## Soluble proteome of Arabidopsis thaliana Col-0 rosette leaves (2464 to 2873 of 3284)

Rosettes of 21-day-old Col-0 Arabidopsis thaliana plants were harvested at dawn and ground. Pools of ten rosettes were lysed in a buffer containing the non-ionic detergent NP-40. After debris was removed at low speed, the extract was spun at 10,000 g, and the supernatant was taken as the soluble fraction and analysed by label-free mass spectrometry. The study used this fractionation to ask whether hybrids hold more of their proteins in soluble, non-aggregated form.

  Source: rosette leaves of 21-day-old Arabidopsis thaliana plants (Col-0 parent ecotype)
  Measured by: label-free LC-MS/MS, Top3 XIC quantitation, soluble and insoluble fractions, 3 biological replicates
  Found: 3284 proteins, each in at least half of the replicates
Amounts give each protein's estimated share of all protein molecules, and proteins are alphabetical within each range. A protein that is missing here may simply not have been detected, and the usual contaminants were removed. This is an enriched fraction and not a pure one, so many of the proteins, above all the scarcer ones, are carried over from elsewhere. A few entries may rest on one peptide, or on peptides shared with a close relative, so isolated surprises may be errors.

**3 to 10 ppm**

| Gene | Description |
| --- | --- |
| 4CLL9 | 4-coumarate--CoA ligase-like 9 |
| 5FCL | 5-formyltetrahydrofolate cyclo-ligase, mitochondrial |
| ABCB25 | ABC transporter B family member 25, mitochondrial |
| ABCC1 | ABC transporter C family member 1 |
| ACBP2 | Acyl-CoA-binding domain-containing protein 2 |
| ACD11 | Accelerated cell death 11 |
| ALDH3H1 | Aldehyde dehydrogenase family 3 member H1 |
| APL2 | Glucose-1-phosphate adenylyltransferase large subunit 2, chloroplastic |
| APY2 | Apyrase 2 |
| ARP7 | Actin-related protein 7 |
| At1g07550 | Probable LRR receptor-like serine/threonine-protein kinase At1g07550 |
| At1g07700 | Thioredoxin-like 4, chloroplastic |
| At1g08370 | mRNA-decapping enzyme-like protein |
| At1g10310 | NADPH-dependent pterin aldehyde reductase |
| At1g18440 | Peptidyl-tRNA hydrolase, chloroplastic |
| At1g78140 | Uncharacterized methyltransferase At1g78140, chloroplastic |
| At3g04130 | Pentatricopeptide repeat-containing protein At3g04130, mitochondrial |
| At3g12130 | Zinc finger CCCH domain-containing protein 36 |
| At3g45770 | Enoyl-[acyl-carrier-protein] reductase, mitochondrial |
| At3g49140 | Uncharacterized protein At3g49140 |
| At4g16800 | Probable enoyl-CoA hydratase 2, mitochondrial |
| At4g36680 | Small ribosomal subunit protein mL103 (rPPR7) |
| At5g13200 | GEM-like protein 5 |
| At5g15810 | tRNA (guanine(26)-N(2))-dimethyltransferase 1 |
| At5g44400 | Berberine bridge enzyme-like 26 |
| At5g52780 | Uncharacterized protein PAM68-like |
| At5g58800 | Probable NAD(P)H dehydrogenase (quinone) FQR1-like 3 |
| ATG3 | Autophagy-related protein 3 |
| atpH | ATP synthase subunit c, chloroplastic |
| AXR1 | NEDD8-activating enzyme E1 regulatory subunit AXR1 |
| B''ALPHA | Serine/threonine protein phosphatase 2A regulatory subunit B''alpha |
| BCHC2 | BEACH domain-containing protein C2 |
| BETAB-AD | Beta-adaptin-like protein B |
| BIG | Auxin transport protein BIG |
| BON2 | Protein BONZAI 2 |
| BPG2 | GTP-binding protein BRASSINAZOLE INSENSITIVE PALE GREEN 2, chloroplastic |
| CAMTA4 | Calmodulin-binding transcription activator 4 |
| CATHB3 | Cathepsin B-like protease 3 |
| CBSCBS2 | SNF1-related protein kinase regulatory subunit gamma-1-like |
| CBSCBSPB3 | CBS domain-containing protein CBSCBSPB3 |
| CCS | Copper chaperone for superoxide dismutase, chloroplastic/cytosolic |
| CLPF | Clp protease adapter protein ClpF, chloroplastic |
| CLPX1 | CLP protease regulatory subunit CLPX1, mitochondrial |
| CML12 | Calmodulin-like protein 12 |
| CPK11 | Calcium-dependent protein kinase 11 |
| CPK4 | Calcium-dependent protein kinase 4 |
| CRK10 | Cysteine-rich receptor-like protein kinase 10 |
| CRP1 | Pentatricopeptide repeat-containing protein At5g42310, chloroplastic |
| CRY1 | Cryptochrome-1 |
| CSN5B | COP9 signalosome complex subunit 5b |
| CSY3 | Citrate synthase 3, peroxisomal |
| CURT1C | Protein CURVATURE THYLAKOID 1C, chloroplastic |
| CXE5 | Probable carboxylesterase 5 |
| CYP21-2 | Peptidyl-prolyl cis-trans isomerase CYP21-2 |
| CYP74B2 | Probable inactive linolenate hydroperoxide lyase |
| DABB1 | Stress-response A/B barrel domain-containing protein DABB1 |
| DCI1 | Delta(3,5)-Delta(2,4)-dienoyl-CoA isomerase, peroxisomal |
| DCR | BAHD acyltransferase DCR |
| DEGP7 | Protease Do-like 7 |
| DRG1 | Developmentally-regulated G-protein 1 |
| DRMH1 | Dormancy-associated protein homolog 1 |
| DRP4C | Dynamin-related protein 4C |
| DRT102 | DNA damage-repair/toleration protein DRT102 |
| DSPTP1B | Dual specificity protein phosphatase 1B |
| EBM | Mannosylglycoprotein endo-beta-mannosidase |
| ECHIA | Probable enoyl-CoA hydratase 1, peroxisomal |
| EHD1 | EH domain-containing protein 1 |
| ELD1 | Glycosyltransferase-like KOBITO 1 |
| EMB2750 | Pentatricopeptide repeat-containing protein At3g06430, chloroplastic |
| ERF1-3 | Eukaryotic peptide chain release factor subunit 1-3 |
| FH | Frataxin, mitochondrial |
| FIB1 | rRNA 2'-O-methyltransferase fibrillarin 1 |
| FIM5 | Fimbrin-5 |
| FLA18 | Fasciclin-like arabinogalactan protein 18 |
| FLOT2 | Flotillin-like protein 2 |
| G6PD6 | Glucose-6-phosphate 1-dehydrogenase 6, cytoplasmic |
| GAT1 | Thioredoxin M3, chloroplastic |
| GID8 | Protein GID8 homolog |
| GRIP | Protein GRIP |
| GSTF7 | Glutathione S-transferase F7 |
| HDA14 | Histone deacetylase 14, chloroplastic |
| HEL | Hevein-like preproprotein |
| HRD3A | ERAD-associated E3 ubiquitin-protein ligase component HRD3A |
| IBR3 | Probable acyl-CoA dehydrogenase IBR3 |
| IDD5 | Protein indeterminate-domain 5, chloroplastic |
| ILL4 | IAA-amino acid hydrolase ILR1-like 4 |
| INVE | Alkaline/neutral invertase E, chloroplastic |
| LCY1 | Lycopene beta cyclase, chloroplastic |
| LIG1 | DNA ligase 1 |
| LPAT1 | 1-acyl-sn-glycerol-3-phosphate acyltransferase LPAT1, chloroplastic |
| LSF1 | Phosphoglucan phosphatase LSF1, chloroplastic |
| LTP7 | Non-specific lipid-transfer protein 7 |
| LTPG2 | Non-specific lipid transfer protein GPI-anchored 2 |
| MAP65-2 | 65-kDa microtubule-associated protein 2 |
| MORF2 | Multiple organellar RNA editing factor 2, chloroplastic |
| MOS4 | Pre-mRNA-splicing factor SPF27 homolog |
| MSR1 | Protein MANNAN SYNTHESIS-RELATED 1 |
| NADP-ME4 | NADP-dependent malic enzyme 4, chloroplastic |
| NDA1 | Internal alternative NAD(P)H-ubiquinone oxidoreductase A1, mitochondrial |
| ndhA | NAD(P)H-quinone oxidoreductase subunit 1, chloroplastic |
| NOL | Chlorophyll(ide) b reductase NOL, chloroplastic |
| NRPB3 | DNA-directed RNA polymerases II, IV and V subunit 3 |
| NRPB5A | DNA-directed RNA polymerases II and IV subunit 5A |
| NUP1 | Nuclear pore complex protein NUP1 |
| NUP133 | Nuclear pore complex protein NUP133 |
| OBGL | GTP-binding protein OBGC, chloroplastic |
| OEP61 | Outer envelope protein 61 |
| OFUT15 | O-fucosyltransferase 15 |
| OFUT27 | O-fucosyltransferase 27 |
| PAB1 | Proteasome subunit alpha type-2-A |
| PAM16L2 | Mitochondrial import inner membrane translocase subunit PAM16 like 2 |
| PBB1 | Proteasome subunit beta type-7-A |
| PER32 | Peroxidase 32 |
| PEX11E | Peroxisomal membrane protein 11E |
| PIP2-3 | Aquaporin PIP2-3 |
| PIP2-6 | Probable aquaporin PIP2-6 |
| PIRL4 | Plant intracellular Ras-group-related LRR protein 4 |
| PRA1D | PRA1 family protein D |
| PRMT10 | Protein arginine N-methyltransferase PRMT10 |
| PRP19A | Pre-mRNA-processing factor 19 homolog 1 |
| PRP40A | Pre-mRNA-processing protein 40A |
| PYD2 | Dihydropyrimidinase |
| RABA1A | Ras-related protein RABA1a |
| RABA1C | Ras-related protein RABA1c |
| RABA4A | Ras-related protein RABA4a |
| RABD1 | Ras-related protein RABD1 |
| RABE1D | Ras-related protein RABE1d |
| RBCX2 | Chaperonin-like RbcX protein 2, chloroplastic |
| RBP47C | Polyadenylate-binding protein RBP47C |
| RH39 | DEAD-box ATP-dependent RNA helicase 39 |
| RH47 | DEAD-box ATP-dependent RNA helicase 47, mitochondrial |
| RH8 | DEAD-box ATP-dependent RNA helicase 8 |
| RHIP1 | RGS1-HXK1-interacting protein 1 |
| RRA3 | Arabinosyltransferase RRA3 |
| RS31 | Serine/arginine-rich splicing factor RS31 |
| RTNLB8 | Reticulon-like protein B8 |
| SEC3A | Exocyst complex component SEC3A |
| SECE1 | Preprotein translocase subunit SECE1 |
| SH3P2 | SH3 domain-containing protein 2 |
| SIRB | Sirohydrochlorin ferrochelatase, chloroplastic |
| SKIP | SNW/SKI-interacting protein |
| SMC3 | Structural maintenance of chromosomes protein 3 |
| SNX2B | Sorting nexin 2B |
| SOT11 | Cytosolic sulfotransferase 11 |
| SRF7 | Protein STRUBBELIG-RECEPTOR FAMILY 7 |
| SRK2A | Serine/threonine-protein kinase SRK2A |
| SRP19 | Signal recognition particle 19 kDa protein |
| STR10 | Rhodanese-like domain-containing protein 10 |
| SYP32 | Syntaxin-32 |
| TATA | Sec-independent protein translocase protein TATA, chloroplastic |
| TOM2AH2 | Tetraspanin-18 |
| TOM7-1 | Mitochondrial import receptor subunit TOM7-1 |
| TOPP2 | Serine/threonine-protein phosphatase PP1 isozyme 2 |
| TRPA1 | Tryptophan synthase alpha chain |
| TS2 | Threonine synthase 2, chloroplastic |
| UGLYAH | (S)-ureidoglycine aminohydrolase |
| UGT73B5 | UDP-glycosyltransferase 73B5 |
| UGT73D1 | UDP-glycosyltransferase 73D1 |
| UGT75B1 | UDP-glycosyltransferase 75B1 |
| UGT80A2 | Sterol 3-beta-glucosyltransferase UGT80A2 |
| UGT85A2 | UDP-glycosyltransferase 85A2 |
| UXS1 | UDP-glucuronic acid decarboxylase 1 |
| VHA-a2 | V-type proton ATPase subunit a2 |
| VPS24-1 | Vacuolar protein sorting-associated protein 24 homolog 1 |
| VPS51 | Vacuolar protein sorting-associated protein 51 homolog |
| VPS53 | Vacuolar protein sorting-associated protein 53 A |
| VSP2 | Vegetative storage protein 2 |
| VSR1 | Vacuolar-sorting receptor 1 |
| VTE1 | Tocopherol cyclase, chloroplastic |
| WPP2 | WPP domain-containing protein 2 |
| XI-H | Myosin-14 |
| XTH9 | Xyloglucan endotransglucosylase/hydrolase protein 9 |
| YBEY | Endoribonuclease YBEY, chloroplastic |

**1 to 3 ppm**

| Gene | Protein name |
| --- | --- |
| AAC2 | ADP,ATP carrier protein 2, mitochondrial |
| AAO2 | Indole-3-acetaldehyde oxidase |
| AATP2 | ADP,ATP carrier protein 2, chloroplastic |
| ABCB19 | ABC transporter B family member 19 |
| ABCG12 | ABC transporter G family member 12 |
| ABCI20 | ABC transporter I family member 20 |
| ACA1 | Calcium-transporting ATPase 1 |
| ACER | Alkaline ceramidase |
| AGD5 | ADP-ribosylation factor GTPase-activating protein AGD5 |
| AIG2LD | AIG2-like protein D |
| AIR9 | 187-kDa microtubule-associated protein AIR9 |
| AKR4C8 | Aldo-keto reductase family 4 member C8 |
| AL2 | PHD finger protein ALFIN-LIKE 2 |
| ALY4 | THO complex subunit 4D |
| AN | C-terminal binding protein AN |
| AOC1 | Allene oxide cyclase 1, chloroplastic |
| APL3 | Glucose-1-phosphate adenylyltransferase large subunit 3, chloroplastic |
| APR3 | 5'-adenylylsulfate reductase 3, chloroplastic |
| ARAD1 | Probable arabinosyltransferase ARAD1 |
| ASB1 | Anthranilate synthase beta subunit 1, chloroplastic |
| ASK3 | Shaggy-related protein kinase gamma |
| At1g03010 | BTB/POZ domain-containing protein At1g03010 |
| At1g28150 | UPF0426 protein At1g28150, chloroplastic |
| At1g43190 | Polypyrimidine tract-binding protein homolog 3 |
| At1g50920 | Nucleolar GTP-binding protein 1 |
| At1g60770 | Large ribosomal subunit protein mL101 (rPPR4) |
| At1g60990 | Putative transferase At1g60990, chloroplastic |
| At1g79260 | Peroxynitrite isomerase Rv2717c |
| At2g18990 | Thioredoxin domain-containing protein 9 homolog |
| At2g25430 | Putative clathrin assembly protein At2g25430 |
| At2g29290 | Tropinone reductase homolog At2g29290 |
| At2g29340 | Tropinone reductase homolog At2g29340 |
| At2g37230 | Large ribosomal subunit protein mL102 (rPPR5) |
| At3g04780 | PITH domain-containing protein At3g04780 |
| At3g08930 | LIMR family protein At3g08930 |
| At3g10130 | Heme-binding-like protein At3g10130, chloroplastic |
| At3g46220 | E3 UFM1-protein ligase 1 homolog |
| At4g12130 | Putative transferase At4g12130, mitochondrial |
| At4g14360 | Probable methyltransferase PMT3 |
| At4g30220 | Probable small nuclear ribonucleoprotein F |
| At4g31140 | Glucan endo-1,3-beta-glucosidase 5 |
| At4g36390 | CDK5RAP1-like protein |
| At5g42100 | Glucan endo-1,3-beta-glucosidase 10 |
| At5g50100 | Uncharacterized protein At5g50100, chloroplastic |
| At5g59250 | D-xylose-proton symporter-like 3, chloroplastic |
| At5g66720 | Probable protein phosphatase 2C 80 |
| ATS3B | Embryo-specific protein ATS3B |
| B'DELTA | Serine/threonine protein phosphatase 2A 55 kDa regulatory subunit B' delta isoform |
| B3GALT3 | Probable beta-1,3-galactosyltransferase 3 |
| BAG4 | BAG family molecular chaperone regulator 4 |
| BCB | Blue copper protein |
| BCE2 | Lipoamide acyltransferase component of branched-chain alpha-keto acid dehydrogenase complex, mitochondrial |
| BGAL2 | Beta-galactosidase 2 |
| BGLU8 | Beta-glucosidase 8 |
| BSK2 | Serine/threonine-protein kinase BSK2 |
| BT1 | Adenine nucleotide transporter BT1, chloroplastic/mitochondrial |
| CAR7 | Protein C2-DOMAIN ABA-RELATED 7 |
| CCB4 | Protein COFACTOR ASSEMBLY OF COMPLEX C SUBUNIT B CCB4, chloroplastic |
| CCR4-1 | Carbon catabolite repressor protein 4 homolog 1 |
| CHR11 | ISWI chromatin-remodeling complex ATPase CHR11 |
| CID4 | Polyadenylate-binding protein-interacting protein 4 |
| CID6 | Polyadenylate-binding protein-interacting protein 6 |
| CKA4 | Casein kinase II subunit alpha-4, chloroplastic |
| CKS2 | Cyclin-dependent kinases regulatory subunit 2 |
| COV1 | Protein CONTINUOUS VASCULAR RING 1 |
| COX17-1 | Cytochrome c oxidase copper chaperone 1 |
| CPSF73-I | Cleavage and polyadenylation specificity factor subunit 3-I |
| CRSP | CO(2)-response secreted protease |
| CSN8 | COP9 signalosome complex subunit 8 |
| CTPA1 | Carboxyl-terminal-processing peptidase 1, chloroplastic |
| CXXS1 | Thioredoxin-like protein CXXS1 |
| CYP71 | Peptidyl-prolyl cis-trans isomerase CYP71 |
| CYP86A2 | Cytochrome P450 86A2 |
| CYS3 | Cysteine proteinase inhibitor 3 |
| DMR6 | Protein DOWNY MILDEW RESISTANCE 6 |
| EDS1 | Protein EDS1L |
| EIF4B1 | Eukaryotic translation initiation factor 4B1 |
| EIN2 | Ethylene-insensitive protein 2 |
| EMB506 | Ankyrin repeat domain-containing protein EMB506, chloroplastic |
| EMB514 | Protein EMBRYO DEFECTIVE 514 |
| EXO | Protein EXORDIUM |
| FAAH | Fatty acid amide hydrolase |
| FAD8 | Temperature-sensitive sn-2 acyl-lipid omega-3 desaturase (ferredoxin), chloroplastic |
| FAF4 | Protein FANTASTIC FOUR 4 |
| FAS1 | Chromatin assembly factor 1 subunit FAS1 |
| FATA2 | Oleoyl-acyl carrier protein thioesterase 2, chloroplastic |
| FBA4 | Fructose-bisphosphate aldolase 4, cytosolic |
| FER | Receptor-like protein kinase FERONIA |
| FKBP20-1 | Peptidyl-prolyl cis-trans isomerase FKBP20-1 |
| FLA16 | Fasciclin-like arabinogalactan protein 16 |
| FTSHI1 | Probable inactive ATP-dependent zinc metalloprotease FTSHI 1, chloroplastic |
| GASA6 | Gibberellin-regulated protein 6 |
| GAUT11 | Hexosyltransferase GAUT11 |
| GAUT4 | Probable galacturonosyltransferase 4 |
| GLU2 | Ferredoxin-dependent glutamate synthase 2, chloroplastic |
| GLX2-4 | Probable hydroxyacylglutathione hydrolase 2, chloroplastic |
| GMII | Alpha-mannosidase 2 |
| GPAT9 | Glycerol-3-phosphate acyltransferase 9 |
| GRV2 | DnaJ homolog subfamily C GRV2 |
| HDT1 | Histone deacetylase HDT1 |
| HEN2 | DExH-box ATP-dependent RNA helicase DExH10 |
| HINT4 | Bifunctional adenosine 5'-phosphosulfate phosphorylase/adenylylsulfatase HINT4 |
| HISN3 | 1-(5-phosphoribosyl)-5-[(5-phosphoribosylamino)methylideneamino] imidazole-4-carboxamide isomerase HISN3, chloroplastic |
| HIT4 | Protein HEAT INTOLERANT 4 |
| HMGB5 | High mobility group B protein 5 |
| HO2 | Probable inactive heme oxygenase 2, chloroplastic |
| IMPA6 | Importin subunit alpha-6 |
| ISA3 | Isoamylase 3, chloroplastic |
| ISS1 | Aromatic aminotransferase ISS1 |
| KAKU4 | Protein KAKU4 |
| KIN1 | Stress-induced protein KIN1 |
| LARP1C | La-related protein 1C |
| LCAT1 | Lecithin-cholesterol acyltransferase-like 1 |
| LCB1 | Long chain base biosynthesis protein 1 |
| LCKB2 | Sphingoid long-chain bases kinase 2, mitochondrial |
| LGALDH | L-galactose dehydrogenase |
| LIP2 | Octanoyltransferase LIP2, mitochondrial |
| LRX4 | Leucine-rich repeat extensin-like protein 4 |
| LSM6B | Sm-like protein LSM36B |
| LTP3 | Non-specific lipid-transfer protein 3 |
| MAD1 | Mitotic spindle checkpoint protein MAD1 |
| MAP70.2 | Microtubule-associated protein 70-2 |
| MCD1 | Protein MULTIPLE CHLOROPLAST DIVISION SITE 1 |
| MEE40 | Pentatricopeptide repeat-containing protein At3g53700, chloroplastic |
| MES3 | Methylesterase 3 |
| MIK2 | MDIS1-interacting receptor like kinase 2 |
| MIND1 | Septum site-determining protein minD homolog, chloroplastic |
| MOR1 | Protein MOR1 |
| MPK3 | Mitogen-activated protein kinase 3 |
| MPK8 | Mitogen-activated protein kinase 8 |
| MS3 | 5-methyltetrahydropteroyltriglutamate--homocysteine methyltransferase 3, chloroplastic |
| MSRB5 | Peptide methionine sulfoxide reductase B5 |
| MT3 | Metallothionein-like protein 3 |
| MTERF4 | Transcription termination factor MTERF4, chloroplastic |
| MVP1 | Inactive GDSL esterase/lipase-like protein 25 |
| NAPRT1 | Nicotinate phosphoribosyltransferase 1 |
| NCBP | Eukaryotic translation initiation factor NCBP |
| NFYB10 | Nuclear transcription factor Y subunit B-10 |
| NIA1 | Nitrate reductase [NADH] 1 |
| NOA1 | NO-associated protein 1, chloroplastic/mitochondrial |
| NPF6.4 | Protein NRT1/ PTR FAMILY 6.4 |
| NPSN13 | Novel plant SNARE 13 |
| NSI | GCN5-related N-acetyltransferase 2, chloroplastic |
| NTR1 | Thioredoxin reductase 1, mitochondrial |
| OR | Protein ORANGE, chloroplastic |
| ORLIKE | Protein ORANGE-LIKE, chloroplastic |
| ORRM2 | Organelle RRM domain-containing protein 2, mitochondrial |
| OS9 | Protein OS-9 homolog |
| P4H2 | Prolyl 4-hydroxylase 2 |
| P4H4 | Probable prolyl 4-hydroxylase 4 |
| P4H5 | Prolyl 4-hydroxylase 5 |
| P4H7 | Probable prolyl 4-hydroxylase 7 |
| PA200 | Proteasome activator subunit 4 |
| PAH2 | Phosphatidate phosphatase PAH2 |
| PAI1 | N-(5'-phosphoribosyl)anthranilate isomerase 1, chloroplastic |
| PAP5 | Probable plastid-lipid-associated protein 5, chloroplastic |
| PCO3 | Plant cysteine oxidase 3 |
| PDK | [Pyruvate dehydrogenase (acetyl-transferring)] kinase, mitochondrial |
| PDX2 | Probable pyridoxal 5'-phosphate synthase subunit PDX2 |
| PECT1 | Ethanolamine-phosphate cytidylyltransferase |
| PGDH2 | D-3-phosphoglycerate dehydrogenase 2, chloroplastic |
| PGIP2 | Polygalacturonase inhibitor 2 |
| PGRL1B | PGR5-like protein 1B, chloroplastic |
| PHB4 | Prohibitin-4, mitochondrial |
| PLP3B | Thioredoxin domain-containing protein PLP3B |
| PNG1 | Peptide-N(4)-(N-acetyl-beta-glucosaminyl)asparagine amidase |
| PP2A2 | Serine/threonine-protein phosphatase PP2A-2 catalytic subunit |
| PP2AB1 | Serine/threonine protein phosphatase 2A 55 kDa regulatory subunit B alpha isoform |
| PP7 | Serine/threonine-protein phosphatase 7 |
| PRMT11 | Protein arginine N-methyltransferase 1.1 |
| PRP38 | Pre-mRNA-splicing factor 38 |
| PRS5 | Ribose-phosphate pyrophosphokinase 5, chloroplastic |
| PSAH1 | Photosystem I reaction center subunit VI-1, chloroplastic |
| PTAC7 | Protein PLASTID TRANSCRIPTIONALLY ACTIVE 7 |
| PUX11 | Plant UBX domain-containing protein 11 |
| PXG3 | Probable peroxygenase 3 |
| RABE1A | Ras-related protein RABE1a |
| RABE1C | Ras-related protein RABE1c |
| RAE1 | Protein RAE1 |
| RAR1 | Cysteine and histidine-rich domain-containing protein RAR1 |
| RD19A | Cysteine protease RD19A |
| RECA | DNA repair protein recA homolog 1, chloroplastic |
| REM19 | B3 domain-containing protein REM19 |
| RFNR2 | Ferredoxin--NADP reductase, root isozyme 2, chloroplastic |
| RLF | Cytochrome b5 domain-containing protein RLF |
| RLM3 | Disease resistance protein RLM3 |
| RPI2 | Probable ribose-5-phosphate isomerase 2 |
| RPI4 | Probable ribose-5-phosphate isomerase 4, chloroplastic |
| RPL7A | Large ribosomal subunit protein uL30z |
| RPS15AD | Small ribosomal subunit protein uS8x |
| SCD2 | Coiled-coil domain-containing protein SCD2 |
| SCL30A | Serine/arginine-rich SC35-like splicing factor SCL30A |
| SCPL35 | Serine carboxypeptidase-like 35 |
| SCPL42 | Serine carboxypeptidase-like 42 |
| SDF2 | Stromal cell-derived factor 2-like protein |
| SGT1A | Protein SGT1 homolog A |
| SMT3 | 24-methylenesterol C-methyltransferase 3 |
| SPT16 | FACT complex subunit SPT16 |
| SR34A | Serine/arginine-rich splicing factor SR34A |
| SRK2G | Serine/threonine-protein kinase SRK2G |
| SRP14 | Signal recognition particle 14 kDa protein |
| SSL12 | Protein STRICTOSIDINE SYNTHASE-LIKE 12 |
| SSL3 | Protein STRICTOSIDINE SYNTHASE-LIKE 3 |
| SSRP1 | FACT complex subunit SSRP1 |
| STT3A | Dolichyl-diphosphooligosaccharide--protein glycosyltransferase subunit STT3A |
| SYP61 | Syntaxin-61 |
| TAAC | Thylakoid ADP,ATP carrier protein, chloroplastic |
| TAF5 | Transcription initiation factor TFIID subunit 5 |
| TDX | TPR repeat-containing thioredoxin TDX |
| TGH | G patch domain-containing protein TGH |
| TIC32 | Short-chain dehydrogenase TIC 32, chloroplastic |
| TIM44-2 | Mitochondrial import inner membrane translocase subunit TIM44-2 |
| TON1A | Protein TONNEAU 1a |
| TPR1 | Topless-related protein 1 |
| TUBB8 | Tubulin beta-8 chain |
| TUBG1 | Tubulin gamma-1 chain |
| UBP1B | Oligouridylate-binding protein 1B |
| UGT74D1 | UDP-glycosyltransferase 74D1 |
| UGT74E2 | UDP-glycosyltransferase 74E2 |
| UGT75D1 | UDP-glycosyltransferase 75D1 |
| UKL4 | Uridine kinase-like protein 4 |
| UPL1 | E3 ubiquitin-protein ligase UPL1 |
| UXT3 | UDP-xylose transporter 3 |
| VIII-1 | Myosin-1 |
| VIP3 | WD repeat-containing protein VIP3 |
| VPS11 | Vacuolar protein-sorting-associated protein 11 homolog |
| VPS25 | Vacuolar protein sorting-associated protein 25 |
| VPS32.2 | Vacuolar protein sorting-associated protein 32 homolog 2 |
| VPS39 | Vacuolar sorting protein 39 |
| VSR3 | Vacuolar-sorting receptor 3 |
| WDL5 | Protein WVD2-like 5 |
| WEB1 | Protein WEAK CHLOROPLAST MOVEMENT UNDER BLUE LIGHT 1 |
| WLIN2A | LIM domain-containing protein WLIM2a |
| XCP2 | Cysteine protease XCP2 |
| XTH8 | Probable xyloglucan endotransglucosylase/hydrolase protein 8 |
| ZFWD2 | Zinc finger CCCH domain-containing protein 63 |
| ZYP1A | Synaptonemal complex protein 1 |